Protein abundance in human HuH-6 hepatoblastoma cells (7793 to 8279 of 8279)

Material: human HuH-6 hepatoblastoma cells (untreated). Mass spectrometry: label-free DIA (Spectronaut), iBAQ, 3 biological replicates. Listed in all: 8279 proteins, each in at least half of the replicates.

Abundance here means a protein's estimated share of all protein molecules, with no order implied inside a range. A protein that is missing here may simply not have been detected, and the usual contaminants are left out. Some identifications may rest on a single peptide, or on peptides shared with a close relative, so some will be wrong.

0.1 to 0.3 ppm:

| gene name | description |
| --- | --- |
| AADAT | Kynurenine/alpha-aminoadipate aminotransferase, mitochondrial |
| ABHD15 | Protein ABHD15 |
| ACTN2 | Alpha-actinin-2 |
| ADCK5 | Uncharacterized aarF domain-containing protein kinase 5 |
| ADPRH | ADP-ribosylhydrolase ARH1 |
| AHI1 | Jouberin |
| AKAP5 | A-kinase anchor protein 5 |
| AKT3 | RAC-gamma serine/threonine-protein kinase |
| ANKRD11 | Ankyrin repeat domain-containing protein 11 |
| ANTXR2 | Anthrax toxin receptor 2 |
| APEX2 | DNA-(apurinic or apyrimidinic site) endonuclease 2 |
| ARHGAP42 | Rho GTPase-activating protein 42 |
| ARHGAP44 | Rho GTPase-activating protein 44 |
| ARL16 | ADP-ribosylation factor-like protein 16 |
| ARSD | Arylsulfatase D |
| ASPM | Abnormal spindle-like microcephaly-associated protein |
| ATAD3C | ATPase family AAA domain-containing protein 3C |
| ATG9B | Autophagy-related protein 9B |
| ATXN1L | Ataxin-1-like |
| AXL | Tyrosine-protein kinase receptor UFO |
| BBS2 | BBSome complex member BBS2 |
| BCAS3 | BCAS3 microtubule associated cell migration factor |
| BCL9 | B-cell CLL/lymphoma 9 protein |
| BCORL1 | BCL-6 corepressor-like protein 1 |
| BDP1 | Transcription factor TFIIIB component B'' homolog |
| BICRA | BRD4-interacting chromatin-remodeling complex-associated protein |
| BMP4 | Bone morphogenetic protein 4 |
| BRCA2 | Breast cancer type 2 susceptibility protein |
| BRD10 | Uncharacterized bromodomain-containing protein 10 |
| BRIP1 | Fanconi anemia group J protein |
| BTRC | F-box/WD repeat-containing protein 1A |
| C1RL | Complement C1r subcomponent-like protein |
| CACFD1 | Calcium channel flower homolog |
| CACHD1 | VWFA and cache domain-containing protein 1 |
| CAND2 | Cullin-associated NEDD8-dissociated protein 2 |
| CARMIL2 | Capping protein, Arp2/3 and myosin-I linker protein 2 |
| CBY1 | Protein chibby homolog 1 |
| CCDC8 | Coiled-coil domain-containing protein 8 |
| CCNE1 | G1/S-specific cyclin-E1 |
| CD300A | CMRF35-like molecule 8 |
| CD5L | CD5 antigen-like |
| CDH23 | Cadherin-23 |
| CDS1 | Phosphatidate cytidylyltransferase 1 |
| CENPN | Centromere protein N |
| CEP20 | Centrosomal protein 20 |
| CEP72 | Centrosomal protein of 72 kDa |
| CHCHD5 | Coiled-coil-helix-coiled-coil-helix domain-containing protein 5 |
| CHD6 | Chromodomain-helicase-DNA-binding protein 6 |
| CLMN | Calmin |
| CNST | Consortin |
| COL26A1 | Collagen alpha-1(XXVI) chain |
| COMP | Cartilage oligomeric matrix protein |
| CP | Ceruloplasmin |
| CPAP | Centrosomal P4.1-associated protein |
| CSF1 | Macrophage colony-stimulating factor 1 |
| CSNK1G2 | Casein kinase I isoform gamma-2 |
| CYLD | Ubiquitin carboxyl-terminal hydrolase CYLD |
| CYP2C8 | Cytochrome P450 2C8 |
| CYP4F8 | Cytochrome P450 4F8 |
| CYP4V2 | Cytochrome P450 4V2 |
| DAPK1 | Death-associated protein kinase 1 |
| DCBLD1 | Discoidin, CUB and LCCL domain-containing protein 1 |
| DDHD1 | Phospholipase DDHD1 |
| DDX25 | ATP-dependent RNA helicase DDX25 |
| DENND3 | DENN domain-containing protein 3 |
| DENND4B | DENN domain-containing protein 4B |
| DGKQ | Diacylglycerol kinase theta |
| DIXDC1 | Dixin |
| DKK1 | Dickkopf-related protein 1 |
| DNAAF2 | Protein kintoun |
| DOCK10 | Dedicator of cytokinesis protein 10 |
| DSEL | Dermatan-sulfate epimerase-like protein |
| DYNC2H1 | Cytoplasmic dynein 2 heavy chain 1 |
| EEIG1 | Early estrogen-induced gene 1 protein |
| ENGASE | Cytosolic endo-beta-N-acetylglucosaminidase |
| EPB41L4B | Band 4.1-like protein 4B |
| ERC2 | ERC protein 2 |
| ERICH1 | Glutamate-rich protein 1 |
| EVPL | Envoplakin |
| EXO1 | Exonuclease 1 |
| EXPH5 | Exophilin-5 |
| FAM111A | Serine protease FAM111A |
| FAM171A1 | Protein FAM171A1 |
| FAM193B | Protein FAM193B |
| FAM234B | Protein FAM234B |
| FAM89A | Protein FAM89A |
| FAM98C | Protein FAM98C |
| FANCA | Fanconi anemia group A protein |
| FEM1B | Protein fem-1 homolog B |
| FERRY3 | Ferry endosomal RAB5 effector complex subunit 3 |
| FOXO3 | Forkhead box protein O3 |
| FOXO3B | Forkhead box protein O3B |
| FREM2 | FRAS1-related extracellular matrix protein 2 |
| GARRE1 | Granule associated Rac and RHOG effector protein 1 |
| GFOD2 | Glucose-fructose oxidoreductase domain-containing protein 2 |
| GNA14 | Guanine nucleotide-binding protein subunit alpha-14 |
| GNPTAB | N-acetylglucosamine-1-phosphotransferase subunits alpha/beta |
| GTF2H2C | General transcription factor IIH subunit 2-like protein |
| GXYLT2 | Glucoside xylosyltransferase 2 |
| HACD4 | Very-long-chain (3R)-3-hydroxyacyl-CoA dehydratase 4 |
| HAL | Histidine ammonia-lyase |
| HELZ2 | 3'-5' exoribonuclease HELZ2 |
| HERPUD2 | Homocysteine-responsive endoplasmic reticulum-resident ubiquitin-like domain member 2 protein |
| HMBOX1 | Homeobox-containing protein 1 |
| HOGA1 | 4-hydroxy-2-oxoglutarate aldolase, mitochondrial |
| HPN | Serine protease hepsin |
| IFT46 | Intraflagellar transport protein 46 homolog |
| IFT88 | Intraflagellar transport protein 88 homolog |
| IQCB1 | IQ calmodulin-binding motif-containing protein 1 |
| ITPR1 | Inositol 1,4,5-trisphosphate-gated calcium channel ITPR1 |
| ITPRIP | Inositol 1,4,5-trisphosphate receptor-interacting protein |
| KANSL2 | KAT8 regulatory NSL complex subunit 2 |
| KAT5 | Histone acetyltransferase KAT5 |
| KBTBD6 | Kelch repeat and BTB domain-containing protein 6 |
| KIAA0825 | Uncharacterized protein KIAA0825 |
| KIF13A | Kinesin-like protein KIF13A |
| KIF27 | Kinesin-like protein KIF27 |
| KLF13 | Krueppel-like factor 13 |
| LAMA4 | Laminin subunit alpha-4 |
| LEPROT | Leptin receptor gene-related protein |
| LMF1 | Lipase maturation factor 1 |
| LRP6 | Low-density lipoprotein receptor-related protein 6 |
| LRRC28 | Leucine-rich repeat-containing protein 28 |
| LRRC58 | Leucine-rich repeat-containing protein 58 |
| LRRC8D | Volume-regulated anion channel subunit LRRC8D |
| LZTS2 | Leucine zipper putative tumor suppressor 2 |
| MAP9 | Microtubule-associated protein 9 |
| MARF1 | Meiosis regulator and mRNA stability factor 1 |
| MCF2L | Guanine nucleotide exchange factor DBS |
| MED13 | Mediator of RNA polymerase II transcription subunit 13 |
| METTL6 | tRNA N(3)-cytidine methyltransferase METTL6 |
| MFSD9 | Major facilitator superfamily domain-containing protein 9 |
| MINDY1 | Ubiquitin carboxyl-terminal hydrolase MINDY-1 |
| MIS18BP1 | Mis18-binding protein 1 |
| MSANTD7 | Myb/SANT-like DNA-binding domain-containing protein 7 |
| MSH5 | MutS protein homolog 5 |
| MYO9A | Unconventional myosin-IXa |
| MYSM1 | Deubiquitinase MYSM1 |
| MYT1L | Myelin transcription factor 1-like protein |
| NAA16 | N-alpha-acetyltransferase 16, NatA auxiliary subunit |
| NAAA | N-acylethanolamine-hydrolyzing acid amidase |
| NBEAL1 | Neurobeachin-like protein 1 |
| NBR1 | Next to BRCA1 gene 1 protein |
| NDRG4 | Protein NDRG4 |
| NEU3 | Sialidase-3 |
| NFKBIE | NF-kappa-B inhibitor epsilon |
| NOCT | Nocturnin |
| NOTCH3 | Neurogenic locus notch homolog protein 3 |
| NPPB | Natriuretic peptides B |
| NUAK1 | NUAK family SNF1-like kinase 1 |
| NUAK2 | NUAK family SNF1-like kinase 2 |
| NUPR1 | Nuclear protein 1 |
| ODF2 | Outer dense fiber protein 2 |
| OR6C1 | Olfactory receptor 6C1 |
| PAN2 | PAN2-PAN3 deadenylation complex catalytic subunit PAN2 |
| PCSK6 | Proprotein convertase subtilisin/kexin type 6 |
| PDE1C | Dual specificity calcium/calmodulin-dependent 3',5'-cyclic nucleotide phosphodiesterase 1C |
| PDZD7 | PDZ domain-containing protein 7 |
| PHC1 | Polyhomeotic-like protein 1 |
| PHF20L1 | PHD finger protein 20-like protein 1 |
| PI4KAP2 | Putative phosphatidylinositol 4-kinase alpha-like protein P2 |
| PJA2 | E3 ubiquitin-protein ligase Praja-2 |
| PLEKHH2 | Pleckstrin homology domain-containing family H member 2 |
| PLEKHM1 | Pleckstrin homology domain-containing family M member 1 |
| PLK4 | Serine/threonine-protein kinase PLK4 |
| PLPP1 | Phospholipid phosphatase 1 |
| PLTP | Phospholipid transfer protein |
| PLXNA2 | Plexin-A2 |
| PLXNC1 | Plexin-C1 |
| PMS2CL | Protein PMS2CL |
| PNMA6A | Paraneoplastic antigen-like protein 6A |
| PNMA8A | Paraneoplastic antigen-like protein 8A |
| PNPLA8 | Calcium-independent phospholipase A2-gamma |
| POC1A | POC1 centriolar protein homolog A |
| POLE2 | DNA polymerase epsilon subunit 2 |
| POLI | DNA polymerase iota |
| PPP1R14D | Protein phosphatase 1 regulatory subunit 14D |
| PRUNE2 | Protein prune homolog 2 |
| PTK2B | Protein-tyrosine kinase 2-beta |
| PTPN13 | Tyrosine-protein phosphatase non-receptor type 13 |
| RAB3A | Ras-related protein Rab-3A |
| RANBP17 | Ran-binding protein 17 |
| RASSF4 | Ras association domain-containing protein 4 |
| RC3H2 | Roquin-2 |
| REX1BD | Required for excision 1-B domain-containing protein |
| RFX5 | DNA-binding protein RFX5 |
| RFXANK | DNA-binding protein RFXANK |
| RGL2 | Ral guanine nucleotide dissociation stimulator-like 2 |
| RGS12 | Regulator of G-protein signaling 12 |
| RHBDF2 | Inactive rhomboid protein 2 |
| RIC1 | Guanine nucleotide exchange factor subunit RIC1 |
| RIT1 | GTP-binding protein Rit1 |
| RLIM | E3 ubiquitin-protein ligase RLIM |
| RNASE1 | Ribonuclease pancreatic |
| RNASEL | 2-5A-dependent ribonuclease |
| RNF13 | E3 ubiquitin-protein ligase RNF13 |
| SCAPER | S phase cyclin A-associated protein in the endoplasmic reticulum |
| SEMA3E | Semaphorin-3E |
| SETD1B | Histone-lysine N-methyltransferase SETD1B |
| SH2D5 | SH2 domain-containing protein 5 |
| SH3YL1 | SH3 domain-containing YSC84-like protein 1 |
| SHROOM1 | Protein Shroom1 |
| SIPA1L2 | Signal-induced proliferation-associated 1-like protein 2 |
| SLC16A7 | Monocarboxylate transporter 2 |
| SLC19A2 | Thiamine transporter 1 |
| SLC25A28 | Mitoferrin-2 |
| SLC25A35 | Solute carrier family 25 member 35 |
| SLC25A42 | Mitochondrial coenzyme A transporter SLC25A42 |
| SLC35B1 | Solute carrier family 35 member B1 |
| SLC5A3 | Sodium/myo-inositol cotransporter |
| SLC7A11 | Cystine/glutamate transporter |
| SMCR8 | Guanine nucleotide exchange protein SMCR8 |
| SNAP47 | Synaptosomal-associated protein 47 |
| SNAPC3 | snRNA-activating protein complex subunit 3 |
| SOCS6 | Suppressor of cytokine signaling 6 |
| SP2 | Transcription factor Sp2 |
| SPACA9 | Sperm acrosome-associated protein 9 |
| SPEG | Striated muscle preferentially expressed protein kinase |
| SPHKAP | A-kinase anchor protein SPHKAP |
| SPIN4 | Spindlin-4 |
| SS18L1 | Calcium-responsive transactivator |
| STARD9 | StAR-related lipid transfer protein 9 |
| SYBU | Syntabulin |
| SYNE4 | Nesprin-4 |
| TANK | TRAF family member-associated NF-kappa-B activator |
| TAS2R1 | Taste receptor type 2 member 1 |
| TATDN2 | 3'-5' RNA nuclease TATDN2 |
| TBC1D25 | TBC1 domain family member 25 |
| TBL1Y | F-box-like/WD repeat-containing protein TBL1Y |
| TCN2 | Transcobalamin-2 |
| TGFBR3 | Transforming growth factor beta receptor type 3 |
| TMEM131L | Transmembrane protein 131-like |
| TRIB3 | Tribbles homolog 3 |
| TTC21B | Tetratricopeptide repeat protein 21B |
| TTC31 | Tetratricopeptide repeat protein 31 |
| TTC39B | Tetratricopeptide repeat protein 39B |
| TTN | Titin |
| TUBAL3 | Tubulin alpha chain-like 3 |
| TUT7 | Terminal uridylyltransferase 7 |
| TXNDC16 | Thioredoxin domain-containing protein 16 |
| UBN2 | Ubinuclein-2 |
| UBTD2 | Ubiquitin domain-containing protein 2 |
| USP37 | Ubiquitin carboxyl-terminal hydrolase 37 |
| USP43 | Ubiquitin carboxyl-terminal hydrolase 43 |
| WDR20 | WD repeat-containing protein 20 |
| WWC3 | Protein WWC3 |
| XIRP1 | Xin actin-binding repeat-containing protein 1 |
| ZBTB11 | Zinc finger and BTB domain-containing protein 11 |
| ZC3H12A | Endoribonuclease ZC3H12A |
| ZC3H6 | Zinc finger CCCH domain-containing protein 6 |
| ZEB2 | Zinc finger E-box-binding homeobox 2 |
| ZER1 | Protein zer-1 homolog |
| ZFHX4 | Zinc finger homeobox protein 4 |
| ZKSCAN8 | Zinc finger protein with KRAB and SCAN domains 8 |
| ZMIZ1 | Zinc finger MIZ domain-containing protein 1 |
| ZNF146 | Zinc finger protein OZF |
| ZNF277 | Zinc finger protein 277 |
| ZNF320 | Zinc finger protein 320 |
| ZNF34 | Zinc finger protein 34 |
| ZNF433 | Zinc finger protein 433 |
| ZNF479 | Zinc finger protein 479 |
| ZNF48 | Zinc finger protein 48 |
| ZNF629 | Zinc finger protein 629 |
| ZNF639 | Zinc finger protein 639 |
| ZNF646 | Zinc finger protein 646 |
| ZNF696 | Zinc finger protein 696 |
| ZNF710 | Zinc finger protein 710 |
| ZNF791 | Zinc finger protein 791 |
| ZNF883 | Zinc finger protein 883 |
| ZNF891 | Zinc finger protein 891 |

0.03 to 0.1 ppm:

| gene | protein |
| --- | --- |
| ACTR3B | Actin-related protein 3B |
| ADAMTSL4 | ADAMTS-like protein 4 |
| ADCY10 | Adenylate cyclase type 10 |
| ADD2 | Beta-adducin |
| ADNP2 | Activity-dependent neuroprotector homeobox protein 2 |
| AKNA | Microtubule organization protein AKNA |
| ANKRD50 | Ankyrin repeat domain-containing protein 50 |
| APC | Adenomatous polyposis coli protein |
| APOBR | Apolipoprotein B receptor |
| ARHGAP24 | Rho GTPase-activating protein 24 |
| ARHGAP32 | Rho GTPase-activating protein 32 |
| ATG4C | Cysteine protease ATG4C |
| ATXN7 | Ataxin-7 |
| BBS7 | BBSome complex member BBS7 |
| BLTP2 | Bridge-like lipid transfer protein family member 2 |
| BMP1 | Bone morphogenetic protein 1 |
| BNC2 | Zinc finger protein basonuclin-2 |
| BRSK2 | Serine/threonine-protein kinase BRSK2 |
| BRWD1 | Bromodomain and WD repeat-containing protein 1 |
| C2CD2L | Phospholipid transfer protein C2CD2L |
| CAPN15 | Calpain-15 |
| CASZ1 | Zinc finger protein castor homolog 1 |
| CC2D2A | Coiled-coil and C2 domain-containing protein 2A |
| CCDC18 | Coiled-coil domain-containing protein 18 |
| CCDC28A | Coiled-coil domain-containing protein 28A |
| CCDC82 | Coiled-coil domain-containing protein 82 |
| CCHCR1 | Coiled-coil alpha-helical rod protein 1 |
| CLCNKB | Chloride channel protein ClC-Kb |
| CLEC16A | Protein CLEC16A |
| CNTNAP4 | Contactin-associated protein-like 4 |
| CNTRL | Centriolin |
| CRPPA | D-ribitol-5-phosphate cytidylyltransferase |
| CSMD1 | CUB and sushi domain-containing protein 1 |
| CTAGE1 | cTAGE family member 2 |
| CTNND2 | Catenin delta-2 |
| DISC1 | Disrupted in schizophrenia 1 protein |
| DNAAF9 | Dynein axonemal assembly factor 9 |
| DNAH12 | Dynein axonemal heavy chain 12 |
| DOCK4 | Dedicator of cytokinesis protein 4 |
| DPP6 | A-type potassium channel modulatory protein DPP6 |
| ERCC8 | DNA excision repair protein ERCC-8 |
| FBXL4 | F-box/LRR-repeat protein 4 |
| FCGBP | IgGFc-binding protein |
| FHIP2B | FHF complex subunit HOOK-interacting protein 2B |
| GPAM | Glycerol-3-phosphate acyltransferase 1, mitochondrial |
| GPANK1 | G patch domain and ankyrin repeat-containing protein 1 |
| GREB1 | Protein GREB1 |
| GREB1L | GREB1-like protein |
| HECTD4 | Probable E3 ubiquitin-protein ligase HECTD4 |
| HECW2 | E3 ubiquitin-protein ligase HECW2 |
| HROB | Homologous recombination OB-fold protein |
| ICE1 | Little elongation complex subunit 1 |
| IFT140 | Intraflagellar transport protein 140 homolog |
| IFT52 | Intraflagellar transport protein 52 homolog |
| IL2RA | Interleukin-2 receptor subunit alpha |
| IPP | Actin-binding protein IPP |
| ITGA4 | Integrin alpha-4 |
| JDP2 | Jun dimerization protein 2 |
| KDM4C | Lysine-specific demethylase 4C |
| KDM5D | Lysine-specific demethylase 5D |
| KIAA1549 | UPF0606 protein KIAA1549 |
| KIF26B | Kinesin-like protein KIF26B |
| KLHL25 | Kelch-like protein 25 |
| KMT2C | Histone-lysine N-methyltransferase 2C |
| LARP6 | La-related protein 6 |
| LCT | Lactase/phlorizin hydrolase |
| LILRA4 | Leukocyte immunoglobulin-like receptor subfamily A member 4 |
| LZTS3 | Leucine zipper putative tumor suppressor 3 |
| MAGEA11 | Melanoma-associated antigen 11 |
| MAP2K5 | Dual specificity mitogen-activated protein kinase kinase 5 |
| MAP3K1 | Mitogen-activated protein kinase kinase kinase 1 |
| MAP3K3 | Mitogen-activated protein kinase kinase kinase 3 |
| METAP1D | Methionine aminopeptidase 1D, mitochondrial |
| MICB | MHC class I polypeptide-related sequence B |
| MIER3 | Mesoderm induction early response protein 3 |
| MINDY4 | Probable ubiquitin carboxyl-terminal hydrolase MINDY-4 |
| MLLT10 | Protein AF-10 |
| MLXIP | MLX-interacting protein |
| MUTYH | Adenine DNA glycosylase |
| NEFH | Neurofilament heavy polypeptide |
| NHSL2 | NHS-like protein 2 |
| NR1I3 | Nuclear receptor subfamily 1 group I member 3 |
| NYNRIN | Protein NYNRIN |
| OR9A1P | Olfactory receptor 9A1 |
| PARD3B | Partitioning defective 3 homolog B |
| PDE8A | High affinity cAMP-specific and IBMX-insensitive 3',5'-cyclic phosphodiesterase 8A |
| PHF20 | PHD finger protein 20 |
| PITX1 | Pituitary homeobox 1 |
| PLA2G4D | Cytosolic phospholipase A2 delta |
| PLEKHG1 | Pleckstrin homology domain-containing family G member 1 |
| PPFIA2 | Liprin-alpha-2 |
| PPFIA3 | Liprin-alpha-3 |
| PPIP5K1 | Inositol hexakisphosphate and diphosphoinositol-pentakisphosphate kinase 1 |
| PPRC1 | Peroxisome proliferator-activated receptor gamma coactivator-related protein 1 |
| PRICKLE3 | Prickle planar cell polarity protein 3 |
| PRR14L | Protein PRR14L |
| PTPRJ | Receptor-type tyrosine-protein phosphatase eta |
| RAB11FIP3 | Rab11 family-interacting protein 3 |
| RAD51D | DNA repair protein RAD51 homolog 4 |
| RAD54L | DNA repair and recombination protein RAD54-like |
| RASGEF1A | Ras-GEF domain-containing family member 1A |
| RESF1 | Retroelement silencing factor 1 |
| RGPD1 | RANBP2-like and GRIP domain-containing protein 1 |
| RTTN | Rotatin |
| SCMH1 | Polycomb protein SCMH1 |
| SGCB | Beta-sarcoglycan |
| SHROOM3 | Protein Shroom3 |
| SIAH2 | E3 ubiquitin-protein ligase SIAH2 |
| SKI | Ski oncogene |
| SLC12A6 | Solute carrier family 12 member 6 |
| SLC16A10 | Monocarboxylate transporter 10 |
| SLC16A2 | Monocarboxylate transporter 8 |
| SLC17A9 | Voltage-gated purine nucleotide uniporter SLC17A9 |
| SLC2A10 | Solute carrier family 2, facilitated glucose transporter member 10 |
| SLC66A2 | Solute carrier family 66 member 2 |
| SNX16 | Sorting nexin-16 |
| SPAM1 | Hyaluronidase PH-20 |
| SPATA31H1 | Spermatogenesis-associated protein 31H1 |
| SPON1 | Spondin-1 |
| SPRY2 | Protein sprouty homolog 2 |
| SRD5A3 | Polyprenal reductase |
| STRADA | STE20-related kinase adapter protein alpha |
| SUCO | SUN domain-containing ossification factor |
| TCTN2 | Tectonic-2 |
| TEDC2 | Tubulin epsilon and delta complex protein 2 |
| TEP1 | Telomerase protein component 1 |
| TESK2 | Dual specificity testis-specific protein kinase 2 |
| TINF2 | TERF1-interacting nuclear factor 2 |
| TKTL2 | Transketolase-like protein 2 |
| TMEM186 | Transmembrane protein 186 |
| TMTC4 | Protein O-mannosyl-transferase TMTC4 |
| TNR | Tenascin-R |
| TNS4 | Tensin-4 |
| TPGS2 | Tubulin polyglutamylase complex subunit 2 |
| TPST2 | Protein-tyrosine sulfotransferase 2 |
| TRABD2B | Metalloprotease TIKI2 |
| TRAF3 | TNF receptor-associated factor 3 |
| TRIM60 | Tripartite motif-containing protein 60 |
| UBXN2B | UBX domain-containing protein 2B |
| ULBP3 | UL16-binding protein 3 |
| UNC13C | Protein unc-13 homolog C |
| USP30 | Ubiquitin carboxyl-terminal hydrolase 30 |
| USP38 | Ubiquitin carboxyl-terminal hydrolase 38 |
| VWDE | von Willebrand factor D and EGF domain-containing protein |
| WDFY3 | WD repeat and FYVE domain-containing protein 3 |
| XYLT1 | Xylosyltransferase 1 |
| ZAP70 | Tyrosine-protein kinase ZAP-70 |
| ZBED4 | Zinc finger BED domain-containing protein 4 |
| ZBTB38 | Zinc finger and BTB domain-containing protein 38 |
| ZC3H10 | Zinc finger CCCH domain-containing protein 10 |
| ZDBF2 | DBF4-type zinc finger-containing protein 2 |
| ZFP2 | Zinc finger protein ZFP2 |
| ZNF195 | Zinc finger protein 195 |
| ZNF225 | Zinc finger protein 225 |
| ZNF239 | Zinc finger protein 239 |
| ZNF525 | Zinc finger protein 525 |
| ZNF532 | Zinc finger protein 532 |
| ZNF654 | Zinc finger protein 654 |
| ZNF655 | Zinc finger protein 655 |

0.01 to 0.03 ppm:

| symbol | protein |
| --- | --- |
| ALMS1 | Centrosome-associated protein ALMS1 |
| ANKRD42 | Ankyrin repeat domain-containing protein 42 |
| AOPEP | Aminopeptidase O |
| CCDC107 | Coiled-coil domain-containing protein 107 |
| CSPP1 | Centrosome and spindle pole-associated protein 1 |
| DGKD | Diacylglycerol kinase delta |
| DIP2C | Disco-interacting protein 2 homolog C |
| DNAH1 | Dynein axonemal heavy chain 1 |
| DNAH7 | Dynein axonemal heavy chain 7 |
| DNHD1 | Dynein heavy chain domain-containing protein 1 |
| DOK2 | Docking protein 2 |
| EIF4E3 | Eukaryotic translation initiation factor 4E type 3 |
| FAM135A | Protein FAM135A |
| FAP | Prolyl endopeptidase FAP |
| GBP5 | Guanylate-binding protein 5 |
| ILDR2 | Immunoglobulin-like domain-containing receptor 2 |
| JARID2 | Protein Jumonji |
| KIAA1958 | Uncharacterized protein KIAA1958 |
| KIF3C | Kinesin-like protein KIF3C |
| LACC1 | Purine nucleoside phosphorylase LACC1 |
| MATK | Megakaryocyte-associated tyrosine-protein kinase |
| METTL25 | Probable methyltransferase-like protein 25 |
| MTMR4 | Phosphatidylinositol-3,5-bisphosphate 3-phosphatase MTMR4 |
| MUS81 | Structure-specific endonuclease subunit MUS81 |
| NFIL3 | Nuclear factor interleukin-3-regulated protein |
| NIN | Ninein |
| NOTCH1 | Neurogenic locus notch homolog protein 1 |
| PABPC1L | Polyadenylate-binding protein 1-like |
| PKN3 | Serine/threonine-protein kinase N3 |
| RUBCN | Run domain Beclin-1-interacting and cysteine-rich domain-containing protein |
| SDCCAG8 | Serologically defined colon cancer antigen 8 |
| SNX29 | Sorting nexin-29 |
| TBC1D8 | TBC1 domain family member 8 |
| TENM2 | Teneurin-2 |
| TRAK2 | Trafficking kinesin-binding protein 2 |
| TRIM46 | Tripartite motif-containing protein 46 |
| TRPM7 | Transient receptor potential cation channel subfamily M member 7 |
| UBE3B | Ubiquitin-protein ligase E3B |
| USP31 | Ubiquitin carboxyl-terminal hydrolase 31 |
| USP9Y | Ubiquitin carboxyl-terminal hydrolase 9Y |
| VPS13B | Intermembrane lipid transfer protein VPS13B |
| ZBTB17 | Zinc finger and BTB domain-containing protein 17 |
| ZNF211 | Zinc finger protein 211 |
| ZNF462 | Zinc finger protein 462 |
| ZNF808 | Zinc finger protein 808 |

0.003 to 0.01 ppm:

| gene | name |
| --- | --- |
| ABCC11 | ATP-binding cassette sub-family C member 11 |
| DOCK2 | Dedicator of cytokinesis protein 2 |
| FAT2 | Protocadherin Fat 2 |
| LRP4 | Low-density lipoprotein receptor-related protein 4 |
| MMRN1 | Multimerin-1 |
| MYO18B | Unconventional myosin-XVIIIb |
| PCDHGA5 | Protocadherin gamma-A5 |
| PCNX3 | Pecanex-like protein 3 |
| RFX7 | DNA-binding protein RFX7 |
| SREBF1 | Sterol regulatory element-binding protein 1 |
| ZFYVE26 | Zinc finger FYVE domain-containing protein 26 |
| ZNF658 | Zinc finger protein 658 |

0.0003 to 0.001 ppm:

| symbol | name |
| --- | --- |
| TECTA | Alpha-tectorin |